# EGR1 (Early growth response protein 1), Homo sapiens

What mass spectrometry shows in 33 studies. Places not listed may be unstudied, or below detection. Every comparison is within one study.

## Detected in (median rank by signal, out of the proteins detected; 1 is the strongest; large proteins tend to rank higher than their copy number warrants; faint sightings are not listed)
• articular chondrocytes — no. 3100 of 7200 (1 study)
• skin tumor — no. 4300 of 6500 (1 study)
• HT-29 cells — no. 5000 of 8600 (2 studies, 3600 to 6400)
• CD4+ T cells — no. 4700 of 7700 (1 study)
• RKO cells — no. 4700 of 7300 (2 studies, 4400 to 5000)
• HEK293 cells — no. 5400 of 8100 (1 study)
• SNU-C5 cells (Homo sapiens with Escherichia coli) — no. 6000 of 9100 (1 study)

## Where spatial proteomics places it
• nucleus — NCI-H1568 cells, NCI-H1975 cells
• nucleus/chromatin — U2OS cells

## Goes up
• Toxoplasma gondii infection vs uninfected [cultured human cells]: quantified only in infected (n=6)
• Torin plus ATR inhibitor vs Torin alone [cultured human cells (FamC set)]: 1.6-fold (n=4)
• Torin plus CK2 inhibitor vs Torin alone [cultured human cells (FamB set)]: 1.7-fold (n=4)
• HSV-1 RF (3 h) vs mock [cytoplasmic fraction of primary human foreskin fibroblasts]: 1.8-fold (n=3)
• MG132 vs DMSO in cysteine-free medium [human HEK293T cells]: quantified only in MG132 cys-free (n=4)
• acetaminophen vs DMSO vehicle [human HepG2 hepatoma cells]: quantified only in APAP (n=3)
• diclofenac vs DMSO vehicle [human HepG2 hepatoma cells]: quantified only in DCF (n=3)
• vaccinia virus 4 h vs 18 h mock [human HFFF-TERT fibroblasts]: 2.5-fold (n=3)
• vaccinia virus 6 h vs 18 h mock [human HFFF-TERT fibroblasts]: 2.8-fold (n=3)
• vaccinia virus 8 h vs 18 h mock [human HFFF-TERT fibroblasts]: 4-fold (n=3)
• vaccinia virus 12 h vs 18 h mock [human HFFF-TERT fibroblasts]: 5.1-fold (n=3); this study has 2 more such comparisons
• 8 uM Bortezomib (4 h) vs untreated, proliferative cells [human IMR90 lung fibroblasts]: 5.3-fold (n=4)
• 8 uM Bortezomib (4 h) vs untreated, senescent cells [human IMR90 lung fibroblasts]: 5.2-fold (n=4)
• erdafitinib-resistant vs parental [human JMSU1 bladder cancer cells]: quantified only in resistant (n=3)
• temozolomide for 6 days vs untreated [human U251 glioblastoma cells under continuous temozolomide treatment]: quantified only in Day 6 (n=5)
• temozolomide for 10 days vs untreated [human U251 glioblastoma cells under continuous temozolomide treatment]: quantified only in Day 10 (n=5)
• Nutlin-3a (24 h) vs DMSO, in parental cells [human U2OS osteosarcoma cells]: 2-fold (n=10)

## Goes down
• gefitinib (48 h) vs untreated, both with control siRNA [human A431 epidermoid carcinoma cells]: 2.1-fold (n=3)
• influenza A virus infection (18 h) vs mock [human A549 cells]: quantified only in mock (n=3)
• adrenocortical tumour vs normal adrenal tissue [adrenal gland tissue from children]: 2.3-fold (n=32)
• LPS (24 h) vs untreated [differentiated polarized monolayers of human ARPE-19 cells]: 2.6-fold (n=3)
• ancestral SARS-CoV-2 (3 days) vs UV-inactivated ancestral virus [human Calu-3 lung adenocarcinoma cells]: 1.8-fold (n=3)
• ancestral SARS-CoV-2 (3 days) vs not infected [human Calu-3 lung adenocarcinoma cells]: 1.7-fold (n=3)
• alpha variant SARS-CoV-2 (3 days) vs not infected [human Calu-3 lung adenocarcinoma cells]: 2.1-fold (n=3)
• alpha variant SARS-CoV-2 (7 days) vs not infected [human Calu-3 lung adenocarcinoma cells]: 1.4-fold (n=3)
• MG132 (from 2 h after infection) vs no MG132, in vaccinia virus infection at 12 h [human HFFF-TERT fibroblasts]: 4-fold (n=3)
• Torin2 (24 h) vs DMSO [human HMC3 microglial cells]: quantified only in DMSO control (n=3)
• PHD2 and GSTP1 double knockout vs control [human HT29 colorectal cancer cells]: quantified only in Control (n=3)
• DMAG-17 (3 days) vs untreated [proliferative early-passage human IMR90 lung fibroblasts]: quantified only in untreated (n=3)
• replicative senescent vs proliferative cells [human IMR90 lung fibroblasts]: 2.2-fold (n=4)
• replicative senescence vs proliferative cells [human IMR90 lung fibroblasts]: 1.6-fold (n=4)
• replicative senescence vs proliferative [human IMR90 lung fibroblasts]: 1.6-fold (n=4)
• replicative senescence vs proliferative, both treated with 8 uM Bortezomib for 4 h [human IMR90 lung fibroblasts]: 1.7-fold (n=4)
• sotorasib (5 days) vs DMSO [human pancreatic ductal adenocarcinoma cells]: 1.8-fold (n=3)
• olaparib vs DMSO, both ARH3 knockout with 90 min H2O2 [chromatin fraction of human U2OS ARH3 knockout cells]: 2.2-fold (n=4)

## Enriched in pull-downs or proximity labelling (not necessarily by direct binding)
• C/EBPα p42-BirA vs BirA alone [neutravidin pull-downs of biotinylated proteins from human NB4 cells expressing BirA ligase]: quantified only in p42-BirA (n=8)
• myc-BirA*-TLE1 proximity labelling vs myc-BirA* alone [streptavidin pull-downs from human U2OS cells expressing myc-BirA* constructs]: quantified only in TLE1 bait (n=2)
• myc-BirA*-TLE3 proximity labelling vs myc-BirA* alone [streptavidin pull-downs from human U2OS cells expressing myc-BirA* constructs]: quantified only in TLE3 bait (n=2)
• anti-SUMO2/3 IP vs control IgG IP, in SENP3 knockout cells [immunoprecipitates from human U2OS cells]: quantified only in KO SUMO2/3 IP (n=3)

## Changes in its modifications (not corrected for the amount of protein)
• S26 phosphorylation (P18146): trametinib (1 µM, 2 h) vs DMSO [human WM239a melanoma cells stably expressing BRAF V600E]: 3.9-fold lower (n=4)